Proteins biotinylated by free TurboID in mouse BV-2 microglia compared with untransduced cells

BV-2 is an immortalized mouse microglial cell line. TurboID is an engineered biotin ligase that attaches biotin to proteins within a few nanometres of itself. These cells were stably transduced with TurboID not fused to any other protein, given biotin for one hour, and biotinylated proteins were captured on streptavidin beads. Untransduced BV-2 cells handled the same way show the background of naturally biotinylated proteins and nonspecific bead binders, and the free-TurboID pull-down serves as the untargeted control for Kv1.3 channel fusions.

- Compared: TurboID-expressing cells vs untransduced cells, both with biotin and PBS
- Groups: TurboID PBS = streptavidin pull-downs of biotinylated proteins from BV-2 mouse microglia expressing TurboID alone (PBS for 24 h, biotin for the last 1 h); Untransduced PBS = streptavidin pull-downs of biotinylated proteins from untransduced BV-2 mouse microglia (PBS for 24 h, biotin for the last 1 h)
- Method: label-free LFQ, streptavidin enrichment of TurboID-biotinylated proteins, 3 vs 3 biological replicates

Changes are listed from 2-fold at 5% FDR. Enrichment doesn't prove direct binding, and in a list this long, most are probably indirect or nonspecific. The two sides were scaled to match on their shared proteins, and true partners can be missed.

Of 524 proteins tested, 193 were enriched.

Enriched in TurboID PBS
gene name	factor	same direction in	q
Ahnak2	2000×	3/3	1e-05
Ahnak	510×	3/3	3e-06
Inpp5d	110×	3/3	0.0003
Haus6	76×	3/3	0.0003
Mtdh	65×	3/3	0.0009
Cse1l	50×	3/3	0.0001
Flna	41×	3/3	0.001
Rpn1	35×	3/3	0.0008
Ipo5	27×	3/3	0.007
Rpn2	27×	3/3	0.0002
Dync1h1	24×	3/3	0.01
Upf1	23×	3/3	8e-05
Myh9	22×	3/3	0.003
Emc1	19×	3/3	0.003
Mrc1	19×	3/3	0.0003
Hsd17b12	19×	3/3	0.004
Fasn	19×	3/3	8e-05
Sec61a1	18×	3/3	0.0009
Vim	17×	3/3	2e-05
Copa	14×	3/3	0.001
Lbr	14×	3/3	0.0009
Eif3a	14×	3/3	0.001
Dab2	13×	3/3	0.001
Eif4g2	12×	3/3	0.0008
Igf2r	12×	3/3	0.0005
Eif3c	12×	3/3	0.0009
Eprs1	12×	3/3	0.001
Kpnb1	12×	3/3	0.002
Lcp1	11×	3/3	0.003
Prep	11×	3/3	0.002
Nars1	9.6×	3/3	0.002
Hk3	9.4×	3/3	0.001
Ddost	9.3×	3/3	0.002
Cct8	9.1×	3/3	0.0003
Prpf8	8.9×	3/3	0.03
Vps35	7.9×	3/3	0.03
Eif3e	7.8×	3/3	0.004
Psmd3	7.7×	3/3	0.001
Sf3b1	7.3×	3/3	0.002
Ganab	7.1×	3/3	0.01
Atp2a2	6.4×	3/3	0.05
Eif3b	6.3×	3/3	0.02
Gnai3	6.2×	3/3	0.003
Tfrc	6×	3/3	0.0004
Rnpep	6×	3/3	0.002
Rac2	6×	3/3	0.001
Rab14	5.8×	3/3	0.003
Tm9sf2	5.5×	3/3	0.04
Stt3a	5.5×	3/3	0.004
Rars1	5×	3/3	0.02
Eif3l	4.7×	3/3	0.001
Vars1	4.7×	3/3	0.002
Lrrc59	4.7×	3/3	0.002
Serbp1	4.5×	3/3	0.03
Sf3b3	4.3×	3/3	0.003
Msmo1	4.2×	3/3	0.01
Slc25a3	4.1×	3/3	0.001
Pfkl	4×	3/3	0.009
Osbpl8	3.9×	3/3	0.002
Apex1	3.9×	3/3	0.002
Actr2	3.7×	3/3	0.003
Pgd	3.6×	3/3	0.002
Mybbp1a	3.6×	3/3	0.003
Slc16a1	3.6×	3/3	0.006
Fdps	3.6×	3/3	0.03
Aimp2	3.5×	3/3	0.002
Vat1	3.4×	3/3	0.002
Iqgap1	3.4×	3/3	0.01
Slc25a5	3.4×	3/3	0.001
Rab5c	3.4×	3/3	0.02
Gpi	3.3×	3/3	0.004
Pabpc1	3.3×	3/3	0.009
Rpl10a	3.2×	3/3	0.002
Clic1	3.1×	3/3	0.01
Dhx9	3.1×	3/3	0.003
Pdcd11	3.1×	3/3	0.003
Bzw1	3×	3/3	0.02
Slc25a4	3×	3/3	0.002
Ddb1	2.9×	3/3	0.003
Ddx39b	2.9×	3/3	0.03
M6pr	2.7×	3/3	0.008
Rab7a	2.7×	3/3	0.02
Eef1g	2.6×	3/3	0.002
Hm13	2.6×	3/3	0.02
Slc25a12	2.6×	3/3	0.03
Rhoc	2.6×	3/3	0.01
Sars1	2.6×	3/3	0.04
Sgpl1	2.5×	3/3	0.05
Cand1	2.5×	3/3	0.04
Plec	2.5×	3/3	0.01
Atp5pb	2.5×	3/3	0.04
Rab6a	2.4×	3/3	0.03
Cyb5r3	2.3×	3/3	0.02
Phgdh	2.3×	3/3	0.01
Actr3	2.2×	3/3	0.04
Nop2	2.1×	3/3	0.02
Ldha	2.1×	3/3	0.01
Actb	2.1×	3/3	0.004
Taldo1	2.1×	3/3	0.03

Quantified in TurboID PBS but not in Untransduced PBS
gene	replicates detected
Txn	3/3
Eif4g1	3/3
Synrg	3/3
E9PYB0	3/3
Eif4b	3/3
Hells	3/3
Abr	3/3
Iars1	3/3
Tln1	3/3
Gspt1	3/3
Snrnp200	3/3
Edc3	3/3
Cast	3/3
Stim1	3/3
Qars1	3/3
Myof	3/3
Lman2	3/3
Srprb	3/3
Vps13c	3/3
Psmd1	3/3
Srpra	3/3
Atxn10	3/3
Gba1	3/3
Cox4i1	3/3
Rtn3	3/3
Golga4	3/3
Ubap2	3/3
Ssr4	3/3
Hmox1	3/3
Nup93	3/3
Stambpl1	3/3
Nup155	3/3
Clint1	3/3
Ugt1a7	3/3
Acsl5	3/3
Uggt1	3/3
Maoa	3/3
Ndc1	3/3
Sec24b	3/3
Psmd2	3/3
Prune1	3/3
Lman1	3/3
Sorbs1	3/3
Q6PIU9	3/3
Mgst1	3/3
Gcn1	3/3
Csde1	3/3
Slc1a5	3/3
Elp1	3/3
Plin3	3/3
Dock7	3/3
Pdap1	3/3
Cdk1	3/3
Flnb	3/3
Jpt2	3/3
Sec63	3/3
Adgre1	3/3
Otud4	3/3
Por	3/3
Ap3d1	3/3
Cers2	3/3
Mlec	3/3
Pla2g4a	3/3
Acod1	3/3
Man2a1	3/3
Gpnmb	3/3
Rab32	3/3
Gapvd1	3/3
Api5	3/3
Atp5mk	3/3
Tanc1	3/3
Psmd6	3/3
Lamp1	3/3
Igbp1	3/3
Tapbp	3/3
Tigar	3/3
Cyfip1	3/3
Nrdc	3/3
Zc3hav1	3/3
Mcl1	3/3
Utp20	3/3
Tgoln1/Tgoln2	3/3
Abce1	3/3
Supt16h	3/3
Eef1b	3/3
Nmt1	3/3
Eftud2	3/3
Oas1a	3/3
Slc38a2	3/3
Fkbp11	3/3
Ptpn1	3/3
Arf6	3/3
Cdv3	3/3
Slc38a1	3/3

The most enriched proteins are abundant cytosolic and cytoskeletal proteins (AHNAK and AHNAK2, filamin-A, myosin-9, dynein heavy chain, vimentin), translation initiation factors, and ER translocation and glycosylation machinery such as Sec61a1, Rpn1 and Rpn2. This fits untargeted labeling of the cytosol and of the cytosolic faces of membranes. Many of these proteins are barely detected in the untransduced pull-downs, so the very large fold values mark labeling above background rather than precise ratios.